## EIPR1, EARP and GARP complex-interacting protein 1, Homo sapiens [Q53HC9] (entries 1 to 265 of 531)

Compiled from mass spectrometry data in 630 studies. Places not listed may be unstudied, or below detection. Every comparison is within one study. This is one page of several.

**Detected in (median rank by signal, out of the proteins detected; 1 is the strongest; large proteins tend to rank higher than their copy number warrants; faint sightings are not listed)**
  bone marrow mesenchymal progenitor cells — #190 of 3500 (1 study)
  substantia nigra — #1200 of 5000 (2 studies, 960 to 1400)
  telencephalic organoids — #1400 of 5900 (1 study)
  cultured adipocytes — #1500 of 6000 (1 study)
  SW1463 cells — #1800 of 8600 (1 study)
  pancreatic islets — #1700 of 6900 (1 study)
  colon organoids — #1800 of 7500 (1 study)
  mesangial cells — #1800 of 6800 (1 study)
  microglia — #1900 of 7200 (1 study)
  motor cortex — #1200 of 3000 (1 study)
  LS180 cells — #2300 of 11000 (1 study)
  temporal cortex — #1600 of 4800 (2 studies, 1100 to 2000)
  medulloblastoma tumor — #2100 of 8300 (1 study)
  colon goblet cells — #1900 of 6800 (1 study)
  SH-SY5Y cells — #2000 of 7300 (14 studies, middle half 1900 to 2500)
  prostate cancer organoids — #2000 of 7100 (1 study)
  bone marrow plasma cells — #1900 of 5900 (1 study)
  CaOV3 cells — #1700 of 5000 (1 study)
  CA1 region of hippocampus — #1800 of 5300 (1 study)
  MEG-01 cells — #2100 of 7300 (2 studies, 1900 to 2400)
  hippocampus — #1700 of 4800 (3 studies, 1700 to 2400)
  colorectal adenoma — #1800 of 5200 (2 studies, 1100 to 2600)
  SCC13 cells — #1700 of 4400 (1 study)
  lymphoma cell lines — #2400 of 9100 (1 study)
  neurons — #2000 of 5800 (1 study)
  bone marrow mesenchymal stem cells — #1700 of 4000 (1 study)
  low-grade serous ovarian cancer cells — #1500 of 3400 (1 study)
  hippocampal graft (Homo sapiens with Mus musculus) — #2300 of 7600 (1 study)
  exocrine pancreas — #2200 of 6700 (1 study)
  brain — #1800 of 4700 (5 studies, 970 to 3100)
  anterior lens capsule — #2000 of 5500 (1 study)
  HT-29 cells — #2300 of 7500 (5 studies, 1800 to 2400)
  Kasumi-1 cells — #1800 of 4500 (3 studies, 1500 to 2900)
  granulosa cells — #2000 of 5200 (2 studies, 1800 to 2100)
  cerebral cortex — #2100 of 5500 (4 studies, 1600 to 2900)
  Jurkat cells — #2200 of 6500 (14 studies, middle half 2100 to 2600)
  limbal epithelial stem cells — #1800 of 4100 (1 study)
  NB1 cells — #2600 of 8300 (2 studies, 2400 to 2700)
  double-positive cells — #2100 of 5800 (1 study)
  midbrain organoids — #2200 of 6300 (1 study)
  subcutaneous adipose tissue — #2000 of 4800 (2 studies, 1300 to 2600)
  luminal progenitor cells — #2200 of 5800 (1 study)
  temporal lobe — #1800 of 3800 (1 study)
  parietal cortex — #1700 of 3700 (1 study)
  KM12C cells — #2400 of 6800 (1 study)
  medulloblastoma — #2500 of 7700 (2 studies, 2000 to 3000)
  lentoid bodies — #2700 of 8700 (1 study)
  sperm — #2000 of 5000 (5 studies, 1600 to 3400)
  cerebellum — #1800 of 3800 (3 studies, 1500 to 2500)
  PSN1 cells — #2800 of 8900 (1 study)
  pancreas — #2300 of 6300 (2 studies, 1900 to 2800)
  SK-MEL-28 cells — #3100 of 11000 (1 study)
  OPM-2 cells — #2700 of 8100 (1 study)
  LP-1 cells — #2700 of 8100 (1 study)
  intestine — #1500 of 2600 (1 study)
  olfactory bulb — #1600 of 2700 (1 study)
  lung adenocarcinoma cells — #2500 of 7100 (2 studies, 2300 to 2800)
  SW480 cells — #2600 of 7400 (6 studies, 2000 to 3100)
  Merkel cell carcinoma xenograft tumor (Homo sapiens with Mus musculus) — #3100 of 11000 (1 study)
  pheochromocytoma cells — #1800 of 3600 (1 study)
  NCI-H660 cells — #3000 of 9500 (1 study)
  skin tumor — #2500 of 6500 (1 study)
  HMy2.C1R cells — #2700 of 7700 (1 study)
  entorhinal cortex — #2100 of 4800 (1 study)
  iPSC-derived neurons — #2700 of 7500 (4 studies, 2200 to 3300)
  blood platelets — #2000 of 4100 (1 study)
  colorectal cancer organoids — #2400 of 6200 (3 studies, 1800 to 3700)
  KM12SM cells — #2500 of 6700 (1 study)
  placenta barrier model — #2600 of 7000 (1 study)
  KM12L4a cells — #2300 of 5600 (1 study)
  cerebral organoids — #2600 of 7200 (4 studies, 1600 to 3300)
  choroid plexus organoids — #2500 of 6300 (1 study)
  vertebra — #2400 of 5700 (1 study)
  KM12 cells — #2300 of 5500 (2 studies, 2000 to 2700)
  induced neurons — #2700 of 7600 (3 studies, 2400 to 3200)
  brainstem — #2000 of 4000 (1 study)
  K562 cells — #2600 of 6900 (17 studies, middle half 2500 to 3000)
  skin organoid epidermis — #2600 of 7100 (1 study)
  HL-60 cells — #2300 of 5500 (4 studies, 1900 to 3100)
  MOLM-13 cells — #2200 of 4800 (4 studies, 1400 to 3000)
  MV4-11 cells — #2600 of 6700 (5 studies, 2200 to 4100)
  cortical organoids — #2300 of 5500 (2 studies, 2100 to 2600)
  LS1034 cells — #2800 of 7900 (1 study)
  SK-BR-3 cells — #2400 of 5700 (2 studies, 1700 to 3100)
  OVSAHO cells — #2200 of 5000 (1 study)
  ES-2 cells — #2200 of 4800 (1 study)
  PC-3 cells — #2600 of 6600 (8 studies, middle half 2500 to 2700)
  H1299 cells — #2800 of 7500 (2 studies, 2200 to 3400)
  A375R cells — #2400 of 5600 (1 study)
  perirhinal cortex — #2300 of 4900 (1 study)
  KURAMOCHI cells — #2300 of 5100 (1 study)
  transplanted colon organoids — #2200 of 4700 (1 study)
  prostate cancer cells — #3200 of 9600 (1 study)
  HEK293 Flp-In cells — #3000 of 8400 (1 study)
  colorectal tumor — #3300 of 10000 (1 study)
  QBI-293 cells — #2700 of 7000 (1 study)
  A549 cells — #2800 of 7300 (18 studies, middle half 2600 to 3400)
  kidney — #2400 of 5400 (2 studies, 2200 to 2600)
  1321N1 cells — #3400 of 11000 (1 study)
  MNT-1 cells — #2500 of 5800 (2 studies, 2300 to 2700)
  OCI-AML2 cells — #2400 of 5200 (2 studies, 1600 to 3200)
  patient-derived tumoroids — #2700 of 6600 (1 study)
  SK-N-BE(2)-C cells — #2300 of 4700 (1 study)
  melanoma cells — #2600 of 6100 (2 studies, 2400 to 2900)
  NIH:OVCAR-3 cells — #2300 of 4900 (1 study)
  A549 cells (Homo sapiens with Influenza B virus) — #2400 of 5300 (1 study)
  ME-1 cells — #2500 of 5800 (1 study)
  BE(2)-C cells — #2500 of 5400 (2 studies, 2300 to 2600)
  Ramos cells — #2700 of 6600 (3 studies, 2600 to 3300)
  JHOC-5 cells — #2800 of 6900 (2 studies, 2700 to 2800)
  LM3 cells — #2400 of 5300 (1 study)
  TT cells — #3000 of 8100 (1 study)
  EA.hy926 cells — #3000 of 7900 (2 studies, 2700 to 3300)
  imBMEP-A cells — #2000 of 3500 (1 study)
  peripheral blood mononuclear cells — #2700 of 6300 (3 studies, 2400 to 3000)
  bronchial epithelial cells — #2500 of 5500 (1 study)
  NCI-H1568 cells — #2900 of 7200 (1 study)
  trophectoderm-like cells — #3200 of 8600 (1 study)
  H1792 cells — #1800 of 2900 (1 study)
  MDA-MB-468 cells — #3100 of 8200 (2 studies, 2700 to 3500)
  iPSC-derived retinal pigment epithelium — #3000 of 7600 (1 study)
  HPAF-II cells — #2400 of 4900 (1 study)
  memory T cells — #2600 of 5500 (1 study)
  thoracic aorta — #2800 of 6800 (1 study)
  GSC456 glioblastoma stem cells — #2900 of 7000 (1 study)
  intrahepatic cholangiocarcinoma cell lines — #1800 of 2700 (1 study)
  differentiated neurons — #2000 of 3200 (1 study)
  B cells — #2400 of 4900 (2 studies, 860 to 4000)
  bronchial epithelial cells (Homo sapiens with Severe acute respiratory syndrome-related coronavirus) — #2600 of 5400 (1 study)
  tonsil — #2400 of 5000 (1 study)
  interventricular septum — #2600 of 5400 (1 study)
  bile duct — #2400 of 4600 (1 study)
  THP-1 macrophages (Homo sapiens with Vaccinia virus) — #3000 of 7200 (1 study)
  COR-L24 cells — #3200 of 8500 (1 study)
  liver metastasis — #2900 of 7000 (1 study)
  SW48 cells — #2000 of 3400 (1 study)
  platelets — #2100 of 3500 (3 studies, 1900 to 2100)
  adrenal gland — #2600 of 5600 (2 studies, 1900 to 3300)
  HepG2 cells — #2900 of 7000 (16 studies, middle half 2600 to 3000)
  pancreatic neuroendocrine neoplasm — #2900 of 7000 (1 study)
  U1 cells (Homo sapiens with Human immunodeficiency virus 1) — #2800 of 6400 (1 study)
  dentate gyrus — #2500 of 4900 (1 study)
  HepAD38 cells — #2300 of 4400 (1 study)
  iPSC-derived macrophages — #2600 of 5300 (3 studies, 2500 to 2600)
  MDA-MB-231 cells — #2700 of 5700 (17 studies, middle half 2500 to 3400)
  dermal fibroblasts — #2900 of 6400 (3 studies, 2400 to 3900)
  BT-474 cells — #2800 of 6100 (3 studies, 2200 to 3300)
  NBL-S cells — #2200 of 3900 (1 study)
  SW620 cells — #2900 of 6700 (4 studies, 1900 to 3200)
  AsPC-1 cells — #2600 of 5300 (2 studies, 2300 to 2900)
  A549 cells (Homo sapiens with Influenza A virus) — #3000 of 7100 (4 studies, 2800 to 4300)
  JeKo-1 cells — #2700 of 5500 (1 study)
  bronchial epithelial cells (Homo sapiens with Severe acute respiratory syndrome coronavirus 2) — #2600 of 5400 (1 study)
  U251 cells — #2900 of 6600 (2 studies, 2600 to 3300)
  organotypic epidermis — #2900 of 6700 (1 study)
  LS174T cells — #2500 of 4700 (2 studies, 2000 to 3000)
  middle temporal gyrus — #2100 of 3200 (1 study)
  BT-20 cells — #2300 of 4000 (1 study)
  frontal cortex — #2300 of 4100 (3 studies, 1300 to 3600)
  Panc-1 cells — #2900 of 6600 (5 studies, 1300 to 3600)
  neural progenitor cells — #2900 of 6500 (2 studies, 2000 to 3900)
  HEK293A cells — #2400 of 4400 (1 study)
  HEL92.1.7 cells — #2800 of 5800 (1 study)
  ovarian tumor — #3100 of 7300 (3 studies, 3000 to 3700)
  articular chondrocytes — #3100 of 7200 (1 study)
  monocyte-derived macrophages — #2800 of 5800 (5 studies, 2200 to 4300)
  SUP-T1 cells — #2000 of 3100 (1 study)
  sensorimotor cortex — #2100 of 3200 (1 study)
  CD4+CCR6+ T cells — #2600 of 5000 (1 study)
  RPMI-8226 cells — #2900 of 6200 (2 studies, 2800 to 3000)
  SaOS-2 cells — #3100 of 7000 (1 study)
  SK-N-BE(2) cells — #3000 of 6600 (2 studies, 2800 to 3100)
  A2780 cells — #3200 of 7300 (3 studies, 2600 to 3300)
  aortic valve — #2300 of 3800 (1 study)
  cardiac fibroblasts — #2300 of 3900 (1 study)
  DU145 cells — #2900 of 6200 (2 studies, 2800 to 3100)
  AMO-1 cells — #2700 of 5300 (1 study)
  H460 cells — #3000 of 6500 (1 study)
  neural stem cells — #3400 of 8400 (2 studies)
  RS4;11 cells — #2900 of 5800 (1 study)
  white matter — #2700 of 5200 (2 studies, 2400 to 3100)
  skin fibroblasts — #2800 of 5700 (3 studies, 1900 to 3500)
  neuroepithelial stem cells — #2100 of 3200 (1 study)
  rectal cancer — #2400 of 4000 (1 study)
  Ewing sarcoma cells — #3200 of 7300 (1 study)
  THP-1 cells — #2900 of 6100 (10 studies, middle half 2600 to 3500)
  breast tumor — #2600 of 4600 (3 studies, 2000 to 2700)
  VCaP cells — #3000 of 6300 (2 studies, 2400 to 3600)
  MCF-7 cells — #3200 of 7200 (9 studies, middle half 3000 to 3400)
  OVCAR-3 cells — #3500 of 8700 (2 studies, 2700 to 4300)
  jejunal mucosa — #3000 of 6400 (1 study)
  hematopoietic stem cells — #2200 of 3500 (1 study)
  Calu-3 cells (Homo sapiens with Severe acute respiratory syndrome coronavirus 2) — #3300 of 7400 (4 studies, 2500 to 3900)
  SIG-M5 cells — #2900 of 5800 (1 study)
  OECM-1 cells — #3100 of 6700 (1 study)
  T24 cells — #3400 of 7700 (2 studies, 3200 to 3500)
  iPSC-derived cortical neurons — #2800 of 5500 (2 studies, 2600 to 3000)
  THP-1 cells (Homo sapiens with Semliki Forest virus) — #2700 of 4900 (1 study)
  LNCaP cells — #3000 of 6300 (5 studies, 2000 to 4400)
  NB4 cells — #3000 of 6000 (1 study)
  colon — #2900 of 5800 (2 studies, 1800 to 4000)
  U-937 cells — #3000 of 6100 (4 studies, 1500 to 3200)
  OV81.2 cells — #3300 of 7200 (1 study)
  NT2-D1 cells — #2700 of 4800 (1 study)
  PL-21 cells — #2900 of 5700 (1 study)
  SK-MEL-147 cells — #3400 of 8000 (1 study)
  IGROV1 cells — #2800 of 5200 (1 study)
  pancreatic cancer cells — #3200 of 7000 (2 studies, 1800 to 4600)
  vertebra bone marrow — #2800 of 5400 (1 study)
  iPSC-derived myoblasts — #2900 of 5700 (1 study)
  retinal pigment epithelium — #3300 of 7100 (1 study)
  SET-2 cells — #3000 of 5900 (1 study)
  lung tumor — #2700 of 4700 (3 studies, 2300 to 2800)
  pleura — #2900 of 5500 (1 study)
  K029A cells — #3100 of 6600 (1 study)
  HaCaT cells — #3500 of 8400 (3 studies, 3400 to 3800)
  Capan-2 cells — #2700 of 4900 (1 study)
  22Rv1 cells — #3000 of 6000 (5 studies, 2800 to 3500)
  A-498 cells — #3300 of 7400 (1 study)
  SK-N-SH cells (Homo sapiens with Severe acute respiratory syndrome coronavirus 2) — #2700 of 4600 (1 study)
  BJ-5ta cells — #3100 of 6400 (1 study)
  cholangiocytes — #3400 of 7500 (1 study)
  BeWo b30 cells — #2500 of 4000 (1 study)
  naive T cells — #2900 of 5400 (1 study)
  N/TERT keratinocytes — #2700 of 4700 (1 study)
  chronic lymphocytic leukemia cells — #2400 of 3600 (2 studies, 1900 to 2800)
  HCCLM3 cells — #3000 of 5800 (1 study)
  iPSC-derived neural cells — #3600 of 8300 (1 study)
  SK-N-BE(2) cells (Homo sapiens with Human alphaherpesvirus 3) — #2900 of 5600 (1 study)
  HPB-ALL cells — #2200 of 3200 (1 study)
  UM-UC-3 cells — #2800 of 5200 (1 study)
  MCF10A cells — #3300 of 7200 (5 studies, 2300 to 4100)
  iPSC-derived cardiomyocytes — #3700 of 8600 (2 studies, 2100 to 5300)
  LOUCY cells — #2400 of 3600 (1 study)
  ACHN cells — #2300 of 3400 (1 study)
  DLD-1 cells — #3200 of 6600 (5 studies, 1900 to 3800)
  SW480 and SW620 cells — #2400 of 3700 (1 study)
  tumor — #3200 of 6200 (1 study)
  HEL cells — #3000 of 5500 (1 study)
  LGG275 astrocytoma cells — #2900 of 5300 (1 study)
  blood neutrophils — #2500 of 3900 (4 studies, 1600 to 2600)
  Caki-1 cells — #2300 of 3400 (1 study)
  U-87 MG cells — #3600 of 7900 (2 studies, 2900 to 4200)
  NCI-H1975 cells — #3600 of 7900 (1 study)
  left ventricle — #3200 of 6200 (3 studies, 3100 to 3200)
  lung microvascular endothelial cells — #2700 of 4600 (1 study)
  endothelial cells — #2700 of 4300 (1 study)
  THP-1 macrophages — #3000 of 5500 (6 studies, 2400 to 3800)
  glioma stem cells — #3700 of 8500 (2 studies, 3600 to 3900)
  brain microvascular endothelial cells — #3000 of 5300 (3 studies, 2500 to 3700)
  KG-1a cells — #3200 of 6000 (1 study)
  skin — #2800 of 4700 (1 study)
  activated CD4+ T cells — #2400 of 3400 (1 study)
  mesenchymal stem cells — #3400 of 6900 (2 studies, 3200 to 3600)
  mobilized peripheral blood CD34+ cells — #3700 of 8300 (1 study)
  lung — #3500 of 7300 (4 studies, 1400 to 3900)
  iPSC-derived midbrain dopaminergic neurons — #3400 of 6800 (2 studies, 3200 to 3600)
  Flp-In 293 cells — #3600 of 7700 (1 study)
  fibroblasts (Homo sapiens with human cytomegalovirus) — #3300 of 6600 (1 study)
  HCT116 cells — #3300 of 6300 (19 studies, middle half 2800 to 3500)
  umbilical vein endothelial cells — #3200 of 6200 (2 studies, 2800 to 3600)
  AML cells — #3200 of 6000 (3 studies, 2600 to 3300)
  pancreatic stellate cells — #2700 of 4200 (1 study)
  BT-549 cells — #3600 of 7500 (1 study)
  A375 cells — #3200 of 6000 (10 studies, middle half 2800 to 3500)